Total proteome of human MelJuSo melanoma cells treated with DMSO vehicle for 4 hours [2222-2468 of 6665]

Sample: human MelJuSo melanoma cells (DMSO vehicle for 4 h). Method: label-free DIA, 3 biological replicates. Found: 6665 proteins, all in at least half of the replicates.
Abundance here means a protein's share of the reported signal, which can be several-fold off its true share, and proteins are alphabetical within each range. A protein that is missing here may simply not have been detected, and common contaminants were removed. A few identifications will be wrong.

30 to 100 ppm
gene name	protein name
AAK1	AP2-associated protein kinase 1
AAMP	Angio-associated migratory cell protein
AAR2	Protein AAR2 homolog
ABT1	Activator of basal transcription 1
ACOT9	Acyl-coenzyme A thioesterase 9, mitochondrial
AGFG1	Arf-GAP domain and FG repeat-containing protein 1
ALDH4A1	Delta-1-pyrroline-5-carboxylate dehydrogenase, mitochondrial
APOE	Apolipoprotein E
ARID1A	AT-rich interactive domain-containing protein 1A
ARL2BP	ADP-ribosylation factor-like protein 2-binding protein
ASH2L	Set1/Ash2 histone methyltransferase complex subunit ASH2
ATP6AP2	Renin receptor
ATP6V1C1	V-type proton ATPase subunit C 1
ATPAF1	ATP synthase mitochondrial F1 complex assembly factor 1
B4GALT1	Beta-1,4-galactosyltransferase 1
BCAS2	Pre-mRNA-splicing factor SPF27
CASP8	Caspase-8
CBFB	Core-binding factor subunit beta
CBLB	E3 ubiquitin-protein ligase CBL-B
CCDC6	Coiled-coil domain-containing protein 6
CD59	CD59 glycoprotein
CDH2	Cadherin-2
CDK11B	Cyclin-dependent kinase 11B
CDK13/CDK12	Cyclin-dependent kinase 13
CDK2	Cyclin-dependent kinase 2
CEBPZ	CCAAT/enhancer-binding protein zeta
CEP170	Centrosomal protein of 170 kDa
CEP43	Centrosomal protein 43
CHCHD3	MICOS complex subunit MIC19
CLINT1	Clathrin interactor 1
CLIP1	CAP-Gly domain-containing linker protein 1
CLPB	Mitochondrial disaggregase
CMC1	COX assembly mitochondrial protein homolog
COA4	Cytochrome c oxidase assembly factor 4 homolog, mitochondrial
COG1	Conserved oligomeric Golgi complex subunit 1
COIL	Coilin
COPG2	Coatomer subunit gamma-2
COPS8	COP9 signalosome complex subunit 8
COX8A	Cytochrome c oxidase subunit 8A, mitochondrial
CPSF2	Cleavage and polyadenylation specificity factor subunit 2
CRNKL1	Crooked neck-like protein 1
CSRP2	Cysteine and glycine-rich protein 2
CTNNA2/CTNNA1	Catenin alpha-2
CTNNB1	Catenin beta-1
CTPS2	CTP synthase 2
CTR9	RNA polymerase-associated protein CTR9 homolog
CUL4A	Cullin-4A
CWC15	Spliceosome-associated protein CWC15 homolog
CYB5A	Cytochrome b5
DCTD	Deoxycytidylate deaminase
DCTN4	Dynactin subunit 4
DDX50	ATP-dependent RNA helicase DDX50
DFFA	DNA fragmentation factor subunit alpha
DHCR24	Delta(24)-sterol reductase
DIDO1	Death-inducer obliterator 1
DNAAF10	Dynein axonemal assembly factor 10
DNAJA4	DnaJ homolog subfamily A member 4
DNAJC10	DnaJ homolog subfamily C member 10
DNASE2	Deoxyribonuclease-2-alpha
DNPEP	Aspartyl aminopeptidase
DPH5	Diphthine methyl ester synthase
DPP9	Dipeptidyl peptidase 9
DRG2	Developmentally-regulated GTP-binding protein 2
DYNLL2	Dynein light chain 2, cytoplasmic
EIF2B1	Translation initiation factor eIF2B subunit alpha
EIF2B5	Translation initiation factor eIF2B subunit epsilon
EIF2D	Eukaryotic translation initiation factor 2D
EMD	Emerin
EPHX1	Epoxide hydrolase 1
EPS15L1	Epidermal growth factor receptor substrate 15-like 1
EXOSC4	Exosome complex component RRP41
F11R	Junctional adhesion molecule A
FAM136A	Protein FAM136A
FAM162A	Protein FAM162A
FAM210A	Protein FAM210A
FAM98B	Protein FAM98B
FAR1	Fatty acyl-CoA reductase 1
FERMT2	Fermitin family homolog 2
FLOT2	Flotillin-2
FMR1	Fragile X messenger ribonucleoprotein 1
FXR2	RNA-binding protein FXR2
GAN	Gigaxonin
GCA	Grancalcin
GET4	Golgi to ER traffic protein 4 homolog
GFUS	GDP-L-fucose synthase
GNAI3	Guanine nucleotide-binding protein G(i) subunit alpha-3
GNG10	Guanine nucleotide-binding protein G(I)/G(S)/G(O) subunit gamma-10
GNG5	Guanine nucleotide-binding protein G(I)/G(S)/G(O) subunit gamma-5
GOLGA7	Golgin subfamily A member 7
GON7	EKC/KEOPS complex subunit GON7
GTF2B	Transcription initiation factor IIB
GTF2F1	General transcription factor IIF subunit 1
GUF1	Translation factor GUF1, mitochondrial
GUK1	Guanylate kinase
HEXIM1	Protein HEXIM1
HEXIM2	Protein HEXIM2
HGS	Hepatocyte growth factor-regulated tyrosine kinase substrate
HIBCH	3-hydroxyisobutyryl-CoA hydrolase, mitochondrial
HLA-DPA1	HLA class II histocompatibility antigen, DP alpha 1 chain
HSPA13	Heat shock 70 kDa protein 13
IARS2	Isoleucine--tRNA ligase, mitochondrial
IKBIP	Inhibitor of nuclear factor kappa-B kinase-interacting protein
IL1RAP	Interleukin-1 receptor accessory protein
IMP4	U3 small nucleolar ribonucleoprotein protein IMP4
INCENP	Inner centromere protein
INTS9	Integrator complex subunit 9
IQGAP3	Ras GTPase-activating-like protein IQGAP3
ITGB5	Integrin beta-5
ITPK1	Inositol-tetrakisphosphate 1-kinase
KANK1	KN motif and ankyrin repeat domain-containing protein 1
KIF14	Kinesin-like protein KIF14
KLC2	Kinesin light chain 2
KRR1	KRR1 small subunit processome component homolog
KYNU	Kynureninase
L3MBTL3	Lethal(3)malignant brain tumor-like protein 3
LIG3	DNA ligase 3
LIN7C	Protein lin-7 homolog C
LSS	Lanosterol synthase
LUC7L	Putative RNA-binding protein Luc7-like 1
LYPLA2	Acyl-protein thioesterase 2
MACF1	Microtubule-actin cross-linking factor 1, isoforms 1/2/3/4/5
MAP2K1	Dual specificity mitogen-activated protein kinase kinase 1
MKRN2	E3 ubiquitin-protein ligase makorin-2
MOB4	MOB-like protein phocein
MPHOSPH10	U3 small nucleolar ribonucleoprotein protein MPP10
MRPL19	Large ribosomal subunit protein bL19m
MRPL49	Large ribosomal subunit protein mL49
MRPS11	Small ribosomal subunit protein uS11m
MRPS22	Small ribosomal subunit protein mS22
MRPS5	Small ribosomal subunit protein uS5m
MYEF2	Myelin expression factor 2
NAPG	Gamma-soluble NSF attachment protein
NCBP2	Nuclear cap-binding protein subunit 2
NCLN	BOS complex subunit NCLN
NCOA4	Nuclear receptor coactivator 4
NDUFA12	NADH dehydrogenase [ubiquinone] 1 alpha subcomplex subunit 12
NDUFB3	NADH dehydrogenase [ubiquinone] 1 beta subcomplex subunit 3
NELFB	Negative elongation factor B
NFXL1	NF-X1-type zinc finger protein NFXL1
NFYC	Nuclear transcription factor Y subunit gamma
NHLRC2	NHL repeat-containing protein 2
NLE1	Notchless protein homolog 1
NOP9	Nucleolar protein 9
NOSIP	Nitric oxide synthase-interacting protein
NT5DC2	5'-nucleotidase domain-containing protein 2
NUDT4B/NUDT3/NUDT4	Diphosphoinositol polyphosphate phosphohydrolase NUDT4B
NUP37	Nucleoporin Nup37
OAS3	2'-5'-oligoadenylate synthase 3
OCIAD1	OCIA domain-containing protein 1
OGFR	Opioid growth factor receptor
PARP4	Protein mono-ADP-ribosyltransferase PARP4
PC	Pyruvate carboxylase, mitochondrial
PCM1	Pericentriolar material 1 protein
PDLIM7	PDZ and LIM domain protein 7
PGRMC1	Membrane-associated progesterone receptor component 1
PITRM1	Presequence protease, mitochondrial
PLCB3	1-phosphatidylinositol 4,5-bisphosphate phosphodiesterase beta-3
POLDIP2	Polymerase delta-interacting protein 2
POLR2B	DNA-directed RNA polymerase II subunit RPB2
POLR2I	DNA-directed RNA polymerase II subunit RPB9
POLR2J	DNA-directed RNA polymerase II subunit RPB11-a
POLR2L	DNA-directed RNA polymerases I, II, and III subunit RPABC5
POP7	Ribonuclease P protein subunit p20
PPIL3	Peptidyl-prolyl cis-trans isomerase-like 3
PPM1F	Protein phosphatase 1F
PPP1R12A	Protein phosphatase 1 regulatory subunit 12A
PPP1R18	Phostensin
PPT2	Lysosomal thioesterase PPT2
PRKCI	Protein kinase C iota type
PRNP	Major prion protein
PRXL2A	Peroxiredoxin-like 2A
PTGES2	Prostaglandin E synthase 2
PTGR1	Prostaglandin reductase 1
PTPRA	Receptor-type tyrosine-protein phosphatase alpha
RAB5B	Ras-related protein Rab-5B
RABIF	Guanine nucleotide exchange factor MSS4
RBM17	Splicing factor 45
RIOK1	Serine/threonine-protein kinase RIO1
RIOX1	Ribosomal oxygenase 1
RMDN1	Regulator of microtubule dynamics protein 1
RNASEH2A	Ribonuclease H2 subunit A
RNF20	E3 ubiquitin-protein ligase BRE1A
RPL22L1	Ribosomal protein eL22-like
RPRD2	Regulation of nuclear pre-mRNA domain-containing protein 2
RPS6KA5	Ribosomal protein S6 kinase alpha-5
RRAGC	Ras-related GTP-binding protein C
RTF1	RNA polymerase-associated protein RTF1 homolog
SARS2	Serine--tRNA ligase, mitochondrial
SELENOF	Selenoprotein F
SFXN3	Sideroflexin-3
SH3KBP1	SH3 domain-containing kinase-binding protein 1
SLC12A2	Solute carrier family 12 member 2
SLC16A6	Monocarboxylate transporter 7
SLC27A4	Long-chain fatty acid transport protein 4
SLC30A1	Proton-coupled zinc antiporter SLC30A1
SLC4A1AP	Kanadaptin
SMARCA2/SMARCA4	SWI/SNF-related matrix-associated actin-dependent regulator of chromatin subfamily A member 2
SMARCAD1	SWI/SNF-related matrix-associated actin-dependent regulator of chromatin subfamily A containing DEAD/H box 1
SMARCC1	SWI/SNF complex subunit SMARCC1
SNAP29	Synaptosomal-associated protein 29
SNRNP27	U4/U6.U5 small nuclear ribonucleoprotein 27 kDa protein
SPART	Spartin
SRGAP2	SLIT-ROBO Rho GTPase-activating protein 2
SRP19	Signal recognition particle 19 kDa protein
SRPK1	SRSF protein kinase 1
SRRM1	Serine/arginine repetitive matrix protein 1
STAG2	Cohesin subunit SA-2
STX7	Syntaxin-7
STXBP1	Syntaxin-binding protein 1
SUPT6H	Transcription elongation factor SPT6
TAF10	Transcription initiation factor TFIID subunit 10
TBC1D15	TBC1 domain family member 15
TCAF1	TRPM8 channel-associated factor 1
THEM4	Acyl-coenzyme A thioesterase THEM4
THOC2	THO complex subunit 2
TIMM17A	Mitochondrial import inner membrane translocase subunit Tim17-A
TKFC	Triokinase/FMN cyclase
TMEM214	Transmembrane protein 214
TOE1	Target of EGR1 protein 1
TOM1L1	TOM1-like protein 1
TOMM34	Mitochondrial import receptor subunit TOM34
TPP2	Tripeptidyl-peptidase 2
TRMT6	tRNA (adenine(58)-N(1))-methyltransferase non-catalytic subunit TRM6
TTC27	Tetratricopeptide repeat protein 27
UBE2E3/UBE2E2	Ubiquitin-conjugating enzyme E2 E3
UBE2V1	Ubiquitin-conjugating enzyme E2 variant 1
UBE3A	Ubiquitin-protein ligase E3A
UBL4A	Ubiquitin-like protein 4A
UBP1	Upstream-binding protein 1
UBQLN2	Ubiquilin-2
UBXN4	UBX domain-containing protein 4
UBXN7	UBX domain-containing protein 7
UFL1	E3 UFM1-protein ligase 1
USP9Y/USP9X	Ubiquitin carboxyl-terminal hydrolase 9Y
UTP25	U3 small nucleolar RNA-associated protein 25 homolog
VPS33A	Vacuolar protein sorting-associated protein 33A
VPS4A	Vacuolar protein sorting-associated protein 4A
WAPL	Wings apart-like protein homolog
WBP2	WW domain-binding protein 2
WDR55	WD repeat-containing protein 55
WDR70	WD repeat-containing protein 70
YLPM1	YLP motif-containing protein 1
YTHDF3/YTHDF1/YTHDF2	YTH domain-containing family protein 3
ZC3H14	Zinc finger CCCH domain-containing protein 14
ZC3H15	Zinc finger CCCH domain-containing protein 15
ZC3HAV1	Zinc finger CCCH-type antiviral protein 1
ZNF598	E3 ubiquitin-protein ligase ZNF598